# Dmel\CG1774, GH08048p in Drosophila melanogaster [Q9V9W4]

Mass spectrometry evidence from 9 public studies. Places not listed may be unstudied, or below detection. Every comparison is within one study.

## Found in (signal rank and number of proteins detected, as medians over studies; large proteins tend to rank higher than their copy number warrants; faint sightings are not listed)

flight muscle  #690 of 2200 (1 study)
whole body  #1100 of 4300 (2 studies, 940 to 1300)
testis  #2100 of 5700 (1 study)
head  #2200 of 5300 (3 studies, 1900 to 3600)
larva  #2500 of 5000 (1 study)
prepupa  #3900 of 6900 (1 study)

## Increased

fat body of third instar Drosophila melanogaster larvae | POLγ exonuclease-deficient mtDNA mutator vs tamas wild-type control | 2.4x (n=4)
whole third instar Drosophila melanogaster larvae | POLγ exonuclease-deficient mtDNA mutator vs tamas wild-type control | 2.1x (n=4)
Drosophila melanogaster prepupae | Lsp2 knockdown vs control | 3.2x (n=6)

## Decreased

indirect flight muscles of adult Drosophila melanogaster | salm knockdown vs wild type | 4.4x (n=2)

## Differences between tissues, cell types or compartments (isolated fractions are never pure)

Drosophila melanogaster | jump muscle vs flight muscle | 9.2x lower (n=2)